## Mitochondrial ribosomal protein L9 (MRPL9), Chlorocebus sabaeus [A0A0D9S5S5]

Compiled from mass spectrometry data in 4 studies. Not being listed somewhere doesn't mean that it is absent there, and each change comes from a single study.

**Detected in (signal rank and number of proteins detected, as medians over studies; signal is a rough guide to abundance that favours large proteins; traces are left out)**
- COS-7 cells	no. 1700 of 7900 (1 study)
- Vero E6 cells (Chlorocebus sabaeus with Severe acute respiratory syndrome coronavirus 2)	no. 2100 of 4400 (3 studies, 1900 to 2300)
- Vero E6 cells	no. 2300 of 5100 (2 studies, 1800 to 2800)